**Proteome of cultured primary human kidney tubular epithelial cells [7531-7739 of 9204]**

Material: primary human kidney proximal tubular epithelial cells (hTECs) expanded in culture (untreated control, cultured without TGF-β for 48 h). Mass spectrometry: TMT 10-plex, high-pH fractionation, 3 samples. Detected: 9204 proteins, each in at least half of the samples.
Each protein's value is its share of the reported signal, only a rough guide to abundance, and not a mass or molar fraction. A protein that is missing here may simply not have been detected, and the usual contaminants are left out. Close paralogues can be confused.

| rank | gene | protein | abundance (ppm) |
| --- | --- | --- | --- |
| 7531 | CMTM4 | CKLF-like MARVEL transmembrane domain-containing protein 4 | 7.1 |
| 7532 | GLI2 | Zinc finger protein GLI2 | 7.1 |
| 7533 | TSPAN13 | Tetraspanin-13 | 7.1 |
| 7534 | ITPKB | Inositol-trisphosphate 3-kinase B | 7 |
| 7535 | FBXL15 | F-box/LRR-repeat protein 15 | 7 |
| 7536 | PYROXD2 | Pyridine nucleotide-disulfide oxidoreductase domain-containing protein 2 | 7 |
| 7537 | SH3YL1 | SH3 domain-containing YSC84-like protein 1 | 7 |
| 7538 | TXNL4B | Thioredoxin-like protein 4B | 7 |
| 7539 | CLSTN2 | Calsyntenin-2 | 7 |
| 7540 | PTGES | Prostaglandin E synthase | 7 |
| 7541 | FRS2 | Fibroblast growth factor receptor substrate 2 | 7 |
| 7542 | SGPP2 | Sphingosine-1-phosphate phosphatase 2 | 7 |
| 7543 | CREB3L1 | Cyclic AMP-responsive element-binding protein 3-like protein 1 | 7 |
| 7544 | GATA6 | Transcription factor GATA-6 | 7 |
| 7545 | TCF3 | Transcription factor E2-alpha | 7 |
| 7546 | ISG20 | Interferon-stimulated gene 20 kDa protein | 7 |
| 7547 | ZC4H2 | Zinc finger C4H2 domain-containing protein | 7 |
| 7548 | MBIP | MAP3K12-binding inhibitory protein 1 | 7 |
| 7549 | CTU1 | Cytoplasmic tRNA 2-thiolation protein 1 | 7 |
| 7550 | PRMT6 | Protein arginine N-methyltransferase 6 | 7 |
| 7551 | C15orf57 | Coiled-coil domain containing 32 | 7 |
| 7552 | EDNRA | Endothelin-1 receptor | 7 |
| 7553 | KDM8 | Bifunctional peptidase and arginyl-hydroxylase JMJD5 | 7 |
| 7554 | GTDC1 | tRNA-queuosine alpha-mannosyltransferase | 6.9 |
| 7555 | SLC23A2 | Solute carrier family 23 member 2 | 6.9 |
| 7556 | TMTC4 | Protein O-mannosyl-transferase TMTC4 | 6.9 |
| 7557 | HAGHL | Hydroxyacylglutathione hydrolase-like protein | 6.9 |
| 7558 | KIF26B | Kinesin-like protein KIF26B | 6.9 |
| 7559 | RHBDD1 | Rhomboid-related protein 4 | 6.9 |
| 7560 | ISCA1 | Iron-sulfur cluster assembly 1 homolog, mitochondrial | 6.9 |
| 7561 | RFXANK | DNA-binding protein RFXANK | 6.9 |
| 7562 | SLC2A8 | Solute carrier family 2, facilitated glucose transporter member 8 | 6.9 |
| 7563 | SLC9A8 | Sodium/hydrogen exchanger 8 | 6.9 |
| 7564 | ATP10A | Phospholipid-transporting ATPase VA | 6.9 |
| 7565 | E4F1 | Transcription factor E4F1 | 6.9 |
| 7566 | APBA3 | Amyloid-beta A4 precursor protein-binding family A member 3 | 6.9 |
| 7567 | C10orf11 | Leucine-rich repeat-containing protein C10orf11 | 6.9 |
| 7568 | RETREG1 | Reticulophagy regulator 1 | 6.9 |
| 7569 | COQ10B | Coenzyme Q-binding protein COQ10 homolog B, mitochondrial | 6.9 |
| 7570 | GPC6 | Glypican-6 | 6.9 |
| 7571 | NAF1 | H/ACA ribonucleoprotein complex non-core subunit NAF1 | 6.9 |
| 7572 | CHD6 | Chromodomain-helicase-DNA-binding protein 6 | 6.9 |
| 7573 | FAM98C | Protein FAM98C | 6.8 |
| 7574 | RIN3 | Ras and Rab interactor 3 | 6.8 |
| 7575 | NOTCH1 | Neurogenic locus notch homolog protein 1 | 6.8 |
| 7576 | EFCAB7 | EF-hand calcium-binding domain-containing protein 7 | 6.8 |
| 7577 | CD248 | Endosialin | 6.8 |
| 7578 | PLA2R1 | Secretory phospholipase A2 receptor | 6.8 |
| 7579 | ZFAND2B | AN1-type zinc finger protein 2B | 6.8 |
| 7580 | CCDC167 | Coiled-coil domain-containing protein 167 | 6.8 |
| 7581 | CTDSP2 | Carboxy-terminal domain RNA polymerase II polypeptide A small phosphatase 2 | 6.8 |
| 7582 | FKBP1B | Peptidyl-prolyl cis-trans isomerase FKBP1B | 6.8 |
| 7583 | RASSF2 | Ras association domain-containing protein 2 | 6.8 |
| 7584 | CEP76 | Centrosomal protein of 76 kDa | 6.8 |
| 7585 | TIMM22 | Mitochondrial import inner membrane translocase subunit Tim22 | 6.8 |
| 7586 | RPGRIP1L | Protein fantom | 6.8 |
| 7587 | PDE3A | cGMP-inhibited 3',5'-cyclic phosphodiesterase 3A | 6.8 |
| 7588 | SOX11 | Transcription factor SOX-11 | 6.8 |
| 7589 | CD274 | Programmed cell death 1 ligand 1 | 6.8 |
| 7590 | CHCHD5 | Coiled-coil-helix-coiled-coil-helix domain-containing protein 5 | 6.8 |
| 7591 | XAF1 | XIAP-associated factor 1 | 6.8 |
| 7592 | GLTSCR1 | Glioma tumor suppressor candidate region gene 1 protein | 6.8 |
| 7593 | EFNB2 | Ephrin-B2 | 6.8 |
| 7594 | TFPI2 | Tissue factor pathway inhibitor 2 | 6.7 |
| 7595 | GRIP1 | Glutamate receptor-interacting protein 1 | 6.7 |
| 7596 | DNAJB9 | DnaJ homolog subfamily B member 9 | 6.7 |
| 7597 | AKR1C2 | Aldo-keto reductase family 1 member C2 | 6.7 |
| 7598 | SMIM26 | Small integral membrane protein 26 | 6.7 |
| 7599 | PHF8 | Histone lysine demethylase PHF8 | 6.7 |
| 7600 | HAUS7 | HAUS augmin-like complex subunit 7 | 6.7 |
| 7601 | RHOQ | Rho-related GTP-binding protein RhoQ | 6.7 |
| 7602 | HNF1B | Hepatocyte nuclear factor 1-beta | 6.7 |
| 7603 | CYTH1 | Cytohesin-1 | 6.7 |
| 7604 | ALKBH6 | Probable RNA/DNA demethylase ALKBH6 | 6.7 |
| 7605 | MAPK11 | Mitogen-activated protein kinase 11 | 6.7 |
| 7606 | RPUSD1 | RNA pseudouridylate synthase domain-containing protein 1 | 6.7 |
| 7607 | VPS9D1 | VPS9 domain-containing protein 1 | 6.7 |
| 7608 | ZZZ3 | ZZ-type zinc finger-containing protein 3 | 6.7 |
| 7609 | CEP55 | Centrosomal protein of 55 kDa | 6.7 |
| 7610 | ABCA8 | ABC-type organic anion transporter ABCA8 | 6.6 |
| 7611 | NME6 | Nucleoside diphosphate kinase 6 | 6.6 |
| 7612 | IQGAP2 | Ras GTPase-activating-like protein IQGAP2 | 6.6 |
| 7613 | CDC42SE2 | CDC42 small effector protein 2 | 6.6 |
| 7614 | HACD1 | Very-long-chain (3R)-3-hydroxyacyl-CoA dehydratase 1 | 6.6 |
| 7615 | ATG10 | Ubiquitin-like-conjugating enzyme ATG10 | 6.6 |
| 7616 | KDM6A | Lysine-specific demethylase 6A | 6.6 |
| 7617 | PEX10 | Peroxisome biogenesis factor 10 | 6.6 |
| 7618 | SULT1C4 | Sulfotransferase 1C4 | 6.6 |
| 7619 | SRPX2 | Sushi repeat-containing protein SRPX2 | 6.6 |
| 7620 | PLCG2 | 1-phosphatidylinositol 4,5-bisphosphate phosphodiesterase gamma-2 | 6.6 |
| 7621 | GATM | Glycine amidinotransferase, mitochondrial | 6.6 |
| 7622 | RNF138 | E3 ubiquitin-protein ligase RNF138 | 6.6 |
| 7623 | SGCE | Epsilon-sarcoglycan | 6.6 |
| 7624 | C19orf12 | Protein C19orf12 | 6.6 |
| 7625 | PDE4D | cAMP-specific 3',5'-cyclic phosphodiesterase 4D | 6.6 |
| 7626 | MYH6 | Myosin-6 | 6.6 |
| 7627 | CELSR2 | Cadherin EGF LAG seven-pass G-type receptor 2 | 6.6 |
| 7628 | ULK4 | Serine/threonine-protein kinase ULK4 | 6.6 |
| 7629 | ADCK5 | Uncharacterized aarF domain-containing protein kinase 5 | 6.6 |
| 7630 | SYTL1 | Synaptotagmin-like protein 1 | 6.6 |
| 7631 | ORAI2 | Protein orai-2 | 6.5 |
| 7632 | RAB20 | Ras-related protein Rab-20 | 6.5 |
| 7633 | METAP1D | Methionine aminopeptidase 1D, mitochondrial | 6.5 |
| 7634 | MRPL33 | Large ribosomal subunit protein bL33m | 6.5 |
| 7635 | METTL22 | Methyltransferase-like protein 22 | 6.5 |
| 7636 | NCOA2 | Nuclear receptor coactivator 2 | 6.5 |
| 7637 | RLF | Zinc finger protein Rlf | 6.5 |
| 7638 | UBTD2 | Ubiquitin domain-containing protein 2 | 6.5 |
| 7639 | ULBP2 | UL16-binding protein 2 | 6.5 |
| 7640 | BOLA1 | BolA-like protein 1 | 6.5 |
| 7641 | ZNF267 | Zinc finger protein 267 | 6.5 |
| 7642 | RXRA | Retinoic acid receptor RXR-alpha | 6.5 |
| 7643 | BACE1 | Beta-secretase 1 | 6.5 |
| 7644 | PIAS2 | E3 SUMO-protein ligase PIAS2 | 6.5 |
| 7645 | CBARP | Voltage-dependent calcium channel beta subunit-associated regulatory protein | 6.5 |
| 7646 | ZCCHC3 | Zinc finger CCHC domain-containing protein 3 | 6.5 |
| 7647 | DTNB | Dystrobrevin | 6.5 |
| 7648 | HPSE | Heparanase | 6.5 |
| 7649 | WWOX | WW domain-containing oxidoreductase | 6.5 |
| 7650 | CHTF18 | Chromosome transmission fidelity protein 18 homolog | 6.5 |
| 7651 | CLN3 | Battenin | 6.5 |
| 7652 | PHF1 | PHD finger protein 1 | 6.5 |
| 7653 | FDX2 | Ferredoxin-2, mitochondrial | 6.5 |
| 7654 | C11orf96 | Uncharacterized protein C11orf96 | 6.5 |
| 7655 | RNF139 | E3 ubiquitin-protein ligase RNF139 | 6.4 |
| 7656 | PIGU | GPI-anchor transamidase component PIGU | 6.4 |
| 7657 | YRDC | Threonylcarbamoyl-AMP synthase | 6.4 |
| 7658 | ADAT3 | Probable inactive tRNA-specific adenosine deaminase-like protein 3 | 6.4 |
| 7659 | ANKS6 | Ankyrin repeat and SAM domain-containing protein 6 | 6.4 |
| 7660 | APBB1 | Amyloid beta A4 precursor protein-binding family B member 1 | 6.4 |
| 7661 | SLCO3A1 | Solute carrier organic anion transporter family member 3A1 | 6.4 |
| 7662 | ALG3 | Dol-P-Man:Man(5)GlcNAc(2)-PP-Dol alpha-1,3-mannosyltransferase | 6.4 |
| 7663 | NUDT8 | Mitochondrial coenzyme A diphosphatase NUDT8 | 6.4 |
| 7664 | ZBTB40 | Zinc finger and BTB domain-containing protein 40 | 6.4 |
| 7665 | FOXP1 | Forkhead box protein P1 | 6.4 |
| 7666 | SNX16 | Sorting nexin-16 | 6.4 |
| 7667 | CLDN16 | Claudin-16 | 6.4 |
| 7668 | COA1 | Cytochrome c oxidase assembly factor 1 homolog | 6.4 |
| 7669 | UBE2B | Ubiquitin-conjugating enzyme E2 B | 6.4 |
| 7670 | MBTPS2 | Membrane-bound transcription factor site-2 protease | 6.3 |
| 7671 | KDELR1 | ER lumen protein-retaining receptor 1 | 6.3 |
| 7672 | ALPK1 | Alpha-protein kinase 1 | 6.3 |
| 7673 | GPRIN3 | G protein-regulated inducer of neurite outgrowth 3 | 6.3 |
| 7674 | SUSD1 | Sushi domain-containing protein 1 | 6.3 |
| 7675 | ADAT2 | tRNA-specific adenosine deaminase 2 | 6.3 |
| 7676 | CDC42EP5 | Cdc42 effector protein 5 | 6.3 |
| 7677 | SLC52A2 | Solute carrier family 52, riboflavin transporter, member 2 | 6.3 |
| 7678 | LMO4 | LIM domain transcription factor LMO4 | 6.3 |
| 7679 | NPRL3 | GATOR1 complex protein NPRL3 | 6.3 |
| 7680 | NSL1 | Kinetochore-associated protein NSL1 homolog | 6.3 |
| 7681 | GPRASP2 | G-protein coupled receptor-associated sorting protein 2 | 6.3 |
| 7682 | PHF20L1 | PHD finger protein 20-like protein 1 | 6.3 |
| 7683 | PPP2CA | Serine/threonine-protein phosphatase 2A catalytic subunit alpha isoform | 6.3 |
| 7684 | FURIN | Furin | 6.3 |
| 7685 | ABHD2 | Monoacylglycerol lipase ABHD2 | 6.3 |
| 7686 | SLC43A3 | Equilibrative nucleobase transporter 1 | 6.3 |
| 7687 | PIAS4 | E3 SUMO-protein ligase PIAS4 | 6.3 |
| 7688 | MKKS | Alternative protein MKKS | 6.3 |
| 7689 | SOX9 | Transcription factor SOX-9 | 6.3 |
| 7690 | FBXO17 | F-box only protein 17 | 6.2 |
| 7691 | HIPK2 | Homeodomain-interacting protein kinase 2 | 6.2 |
| 7692 | METTL21A | Protein N-lysine methyltransferase METTL21A | 6.2 |
| 7693 | TOPBP1 | DNA topoisomerase 2-binding protein 1 | 6.2 |
| 7694 | SETD1B | Histone-lysine N-methyltransferase SETD1B | 6.2 |
| 7695 | SLC37A4 | Glucose-6-phosphate translocase | 6.2 |
| 7696 | FGFR1OP2 | FGFR1 oncogene partner 2 | 6.2 |
| 7697 | STK36 | Serine/threonine-protein kinase 36 | 6.2 |
| 7698 | LRIG3 | Leucine-rich repeats and immunoglobulin-like domains protein 3 | 6.2 |
| 7699 | GPR176 | G-protein coupled receptor 176 | 6.2 |
| 7700 | CSNK1G2 | Casein kinase I isoform gamma-2 | 6.2 |
| 7701 | POLR3H | DNA-directed RNA polymerase III subunit RPC8 | 6.2 |
| 7702 | CRPPA | D-ribitol-5-phosphate cytidylyltransferase | 6.2 |
| 7703 | FASTK | Fas-activated serine/threonine kinase | 6.2 |
| 7704 | LOXL4 | Lysyl oxidase homolog 4 | 6.2 |
| 7705 | PLIN2 | Perilipin-2 | 6.2 |
| 7706 | ITGB1BP1 | Integrin beta-1-binding protein 1 | 6.2 |
| 7707 | C15orf40 | UPF0235 protein C15orf40 | 6.1 |
| 7708 | CENPC | Centromere protein C | 6.1 |
| 7709 | UBE2E3 | Ubiquitin-conjugating enzyme E2 E3 | 6.1 |
| 7710 | ALKBH7 | Alpha-ketoglutarate-dependent dioxygenase alkB homolog 7, mitochondrial | 6.1 |
| 7711 | PTPDC1 | Protein tyrosine phosphatase domain-containing protein 1 | 6.1 |
| 7712 | NDOR1 | NADPH-dependent diflavin oxidoreductase 1 | 6.1 |
| 7713 | AP4S1 | AP-4 complex subunit sigma-1 | 6.1 |
| 7714 | FOSB | Protein FosB | 6.1 |
| 7715 | GEMIN7 | Gem-associated protein 7 | 6.1 |
| 7716 | UPF3A | Regulator of nonsense transcripts 3A | 6.1 |
| 7717 | TCN2 | Transcobalamin-2 | 6.1 |
| 7718 | ARRB2 | Beta-arrestin-2 | 6.1 |
| 7719 | NAAA | N-acylethanolamine-hydrolyzing acid amidase | 6.1 |
| 7720 | ORAI1 | Calcium release-activated calcium channel protein 1 | 6.1 |
| 7721 | KCTD16 | BTB/POZ domain-containing protein KCTD16 | 6.1 |
| 7722 | EPC2 | Enhancer of polycomb homolog 2 | 6.1 |
| 7723 | SURF2 | Surfeit locus protein 2 | 6.1 |
| 7724 | EIF4E3 | Eukaryotic translation initiation factor 4E type 3 | 6.1 |
| 7725 | POC5 | Centrosomal protein POC5 | 6.1 |
| 7726 | C9orf40 | Uncharacterized protein C9orf40 | 6 |
| 7727 | STRIP2 | Striatin-interacting protein 2 | 6 |
| 7728 | PIGX | Phosphatidylinositol-glycan biosynthesis class X protein | 6 |
| 7729 | TIMM17B | Mitochondrial import inner membrane translocase subunit Tim17-B | 6 |
| 7730 | ZBTB10 | Zinc finger and BTB domain-containing protein 10 | 6 |
| 7731 | HACE1 | E3 ubiquitin-protein ligase HACE1 | 6 |
| 7732 | GNAZ | Guanine nucleotide-binding protein G(z) subunit alpha | 6 |
| 7733 | C1S | Complement C1s subcomponent | 6 |
| 7734 | TFPT | TCF3 fusion partner | 6 |
| 7735 | SPHK1 | Sphingosine kinase 1 | 6 |
| 7736 | DHRS3 | Short-chain dehydrogenase/reductase 3 | 6 |
| 7737 | VPS72 | Vacuolar protein sorting-associated protein 72 homolog | 6 |
| 7738 | VCF1 | Protein VCF1 | 6 |
| 7739 | TOB2 | Protein Tob2 | 6 |